Wdr43, WD repeat-containing protein 43 in Mus musculus (entries 1 to 150 of 301)

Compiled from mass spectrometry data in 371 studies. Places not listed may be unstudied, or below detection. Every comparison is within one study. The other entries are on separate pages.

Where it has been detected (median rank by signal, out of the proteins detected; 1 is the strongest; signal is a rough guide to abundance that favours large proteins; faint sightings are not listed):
- ML-1 cells; rank 540 of 7000 (1 study)
- kidney medullary cells; rank 450 of 4200 (1 study)
- pluripotent stem cells; rank 630 of 7000 (1 study)
- N9 microglia; rank 660 of 6300 (1 study)
- blood progenitor cells; rank 780 of 8300 (1 study)
- activated CD4+ T cells; rank 600 of 4600 (2 studies, 550 to 650)
- gastruloids; rank 680 of 5000 (1 study)
- IMG microglial cells; rank 950 of 7700 (2 studies, 930 to 970)
- NSC-34 cells; rank 860 of 6300 (1 study)
- spermatogonia; rank 840 of 5900 (2 studies, 630 to 1000)
- Ba/F3 cells; rank 770 of 4900 (3 studies, 730 to 980)
- mIMCD-3 cells; rank 790 of 5100 (2 studies, 730 to 850)
- LLC cells; rank 820 of 5500 (1 study)
- Neuro-2a cells; rank 810 of 5200 (4 studies, 460 to 1400)
- embryonic stem cells; rank 800 of 4900 (26 studies, middle half 670 to 1300)
- Th17 cells; rank 770 of 4600 (2 studies, 620 to 920)
- hepatoma cells; rank 1100 of 8600 (1 study)
- cytotoxic T cells; rank 950 of 6600 (5 studies, 780 to 1100)
- E0771 cells; rank 910 of 6000 (1 study)
- Th2 cells; rank 1000 of 7200 (2 studies, 850 to 1200)
- BV-2 cells; rank 920 of 6100 (4 studies, 760 to 1600)
- T-cell blasts; rank 770 of 4100 (1 study)
- somites; rank 1000 of 7500 (1 study)
- lymph node T cells; rank 1000 of 7000 (1 study)
- J774A.1 cells; rank 950 of 5900 (1 study)
- LM3 cells; rank 940 of 5800 (1 study)
- embryo; rank 960 of 5700 (1 study)
- BMA3.1A7 cells; rank 940 of 5500 (1 study)
- activated B cells; rank 1100 of 7800 (2 studies, 740 to 1500)
- Pfa1 cells; rank 810 of 4100 (1 study)
- anterior presomitic mesoderm; rank 1100 of 7500 (1 study)
- CD8+ T cells; rank 1100 of 6500 (15 studies, middle half 910 to 1200)
- RAW264.7 cells; rank 940 of 5100 (4 studies, 520 to 1500)
- MH22a cells; rank 1100 of 6300 (1 study)
- T cells; rank 1000 of 6100 (3 studies, 830 to 2000)
- lung adenocarcinoma cells; rank 1000 of 5500 (1 study)
- posterior presomitic mesoderm; rank 1200 of 7400 (1 study)
- B16-F10 cells; rank 1200 of 7400 (1 study)
- embryo head; rank 1200 of 7400 (1 study)
- head; rank 1100 of 5800 (1 study)
- CGR8 cells; rank 1100 of 6000 (1 study)
- CD4+ T cells; rank 1200 of 7100 (7 studies, 890 to 1600)
- immortalized bone marrow-derived macrophages; rank 1100 of 5100 (3 studies, 470 to 1200)
- bone marrow inflammatory monocytes; rank 1300 of 6700 (1 study)
- CLU177 cells; rank 1000 of 4100 (1 study)
- B cells; rank 1200 of 6000 (3 studies, 920 to 1900)
- immortalized macrophages; rank 1100 of 4900 (1 study)
- activated splenocytes; rank 1200 of 5000 (1 study)
- embryonic fibroblasts; rank 1200 of 5300 (24 studies, middle half 860 to 2000)
- fibroblasts; rank 1300 of 6400 (2 studies, 960 to 1700)
- Hoxb8 progenitor cells; rank 1200 of 4800 (1 study)
- Y1 cells; rank 1000 of 3400 (1 study)
- preCFU-E bone marrow progenitors; rank 1200 of 4400 (1 study)
- mammary tumor cells; rank 910 of 2700 (1 study)
- colon epithelium (Mus musculus with Citrobacter rodentium); rank 1400 of 6300 (1 study)
- MutuDC cells; rank 1400 of 6400 (1 study)
- naive CD8+ T cells; rank 1200 of 4700 (2 studies, 1000 to 1500)
- naive CD4+ T cells; rank 1100 of 3800 (3 studies, 1100 to 1700)
- activated T cells; rank 860 of 2300 (1 study)
- AML cells; rank 1400 of 5600 (1 study)
- spermatocytes; rank 1500 of 7000 (1 study)
- small cell lung cancer cells; rank 1400 of 5700 (1 study)
- lineage-negative bone marrow cells; rank 1200 of 4000 (1 study)
- pancreatic epithelial cells; rank 1400 of 5400 (1 study)
- muscle stem cells; rank 1400 of 5900 (2 studies, 280 to 2600)
- spleen T cells; rank 1100 of 3300 (1 study)
- spleen B cells; rank 1500 of 5900 (2 studies, 1400 to 1500)
- MEF cells; rank 1400 of 5100 (1 study)
- primary myoblasts; rank 1400 of 5000 (2 studies, 600 to 2100)
- Hepa 1-6 cells; rank 1500 of 6100 (2 studies, 1400 to 1600)
- hematopoietic progenitor cells; rank 1600 of 6600 (1 study)
- Hoxb8-FL cells; rank 1000 of 2600 (1 study)
- neuroblastoma tumor; rank 1800 of 8200 (2 studies, 1000 to 2600)
- CT26 cells; rank 920 of 2100 (1 study)
- marginal zone B cells; rank 1400 of 4900 (1 study)
- splenic marginal zone B cells; rank 1400 of 4900 (1 study)
- C2C12 cells; rank 1600 of 6100 (2 studies, 1100 to 2100)
- neural progenitor cells; rank 1400 of 4600 (2 studies)
- thymus; rank 1800 of 7900 (2 studies, 1400 to 2200)
- iKras PDAC cells; rank 1500 of 5100 (1 study)
- lung tumor-derived cells; rank 900 of 1800 (1 study)
- hepatocytes; rank 1500 of 4900 (4 studies, 1100 to 2200)
- bone marrow pro/pre-B cells; rank 1400 of 4200 (1 study)
- γδT17 cells; rank 1700 of 6100 (1 study)
- leukemia stem cells; rank 1700 of 6100 (2 studies, 1200 to 2200)
- intestinal organoids; rank 1500 of 4600 (3 studies, 1100 to 1600)
- Pfa1 embryonic fibroblasts; rank 1000 of 1900 (1 study)
- pre-B cells; rank 1300 of 3100 (1 study)
- blastocyst; rank 1500 of 4300 (4 studies, 1100 to 1800)
- B16 cells; rank 1800 of 5600 (1 study)
- tenocytes; rank 1900 of 6200 (1 study)
- AML12 cells; rank 1500 of 4100 (3 studies, 1200 to 1600)
- spinal cord macrophages; rank 2200 of 8400 (1 study)
- GT1-7 cells; rank 1600 of 4200 (1 study)
- preMegE bone marrow progenitors; rank 1600 of 4200 (1 study)
- NIH-3T3 cells; rank 1700 of 4900 (7 studies, 1100 to 1800)
- cancer-associated fibroblasts; rank 1900 of 5500 (1 study)
- neural stem cells; rank 1600 of 4000 (3 studies, 1500 to 3500)
- osteoclasts; rank 1500 of 3400 (1 study)
- ovary; rank 2200 of 6900 (2 studies, 2000 to 2300)
- muscle satellite cells; rank 1400 of 2700 (1 study)
- pancreatic cancer cells; rank 2200 of 7100 (1 study)
- granulosa cells; rank 1500 of 3200 (1 study)
- RIL-175 cells; rank 1200 of 1900 (1 study)
- LSK hematopoietic stem and progenitor cells; rank 1100 of 1500 (1 study)
- gastric epithelial cells; rank 1800 of 4400 (1 study)
- bEnd.3 cells; rank 2100 of 5600 (1 study)
- forebrain excitatory neurons; rank 1900 of 4700 (1 study)
- spleen; rank 2500 of 7500 (9 studies, middle half 2500 to 3100)
- fetal liver HSPCs; rank 1900 of 3800 (1 study)
- natural killer cells; rank 2000 of 4600 (2 studies, 2000 to 2100)
- bone marrow-derived macrophages; rank 2400 of 6300 (6 studies, 940 to 3300)
- NCU10K cells; rank 1800 of 3600 (1 study)
- MIN6 cells; rank 2800 of 8300 (1 study)
- neocortex; rank 2200 of 5100 (1 study)
- cardiac outflow tract; rank 2400 of 6200 (1 study)
- colon epithelial cells; rank 2300 of 5800 (4 studies, 1200 to 3300)
- small intestine; rank 2600 of 6900 (1 study)
- cortical astrocytes; rank 2500 of 6500 (1 study)
- spinal cord stem cell cultures; rank 2200 of 4900 (1 study)
- bone marrow monocytes; rank 2000 of 4100 (1 study)
- pancreatic cancer organoids; rank 2300 of 5100 (1 study)
- intestinal epithelial cells; rank 2700 of 7300 (1 study)
- pancreas; rank 2800 of 7400 (2 studies, 2500 to 3100)
- preosteoclasts; rank 2400 of 5600 (1 study)
- morula; rank 2200 of 4300 (2 studies, 2100 to 2200)
- glomeruli; rank 3300 of 9700 (1 study)
- cortical neurons (Mus musculus with West Nile virus); rank 2300 of 4800 (1 study)
- podocytes; rank 2900 of 7400 (1 study)
- microglia; rank 2900 of 7000 (5 studies, 570 to 3800)
- colon; rank 3200 of 8800 (3 studies, 2400 to 5100)
- jejunum; rank 2600 of 5400 (3 studies, 2100 to 2800)
- pericytes; rank 2500 of 5000 (1 study)
- cortical thymic epithelial cells; rank 1900 of 2900 (1 study)
- small intestine epithelium; rank 2300 of 4200 (2 studies, 2100 to 2500)
- lung tumor; rank 2500 of 5000 (2 studies, 2100 to 3000)
- macrophages; rank 2700 of 5500 (2 studies, 2600 to 2900)
- intestine; rank 3200 of 7600 (3 studies, 2600 to 3800)
- kidney glomerulus; rank 3500 of 8800 (1 study)
- glomerulus; rank 3000 of 6100 (3 studies, 2500 to 3700)
- astrocytes; rank 3100 of 6800 (2 studies, 2500 to 3800)
- inhibitory forebrain neurons; rank 2400 of 3800 (1 study)
- induced regulatory T cells; rank 2400 of 3800 (1 study)
- quadriceps muscle; rank 2100 of 3100 (1 study)
- testis; rank 3400 of 7200 (5 studies, 1800 to 4400)
- Paneth cells (Mus musculus with Salmonella enterica); rank 2700 of 4600 (1 study)
- ileum; rank 3100 of 6100 (1 study)
- reprogrammed hepatocytes; rank 2500 of 3800 (1 study)
- kidney; rank 3500 of 7400 (7 studies, 2000 to 5400)
- femur; rank 3200 of 6200 (1 study)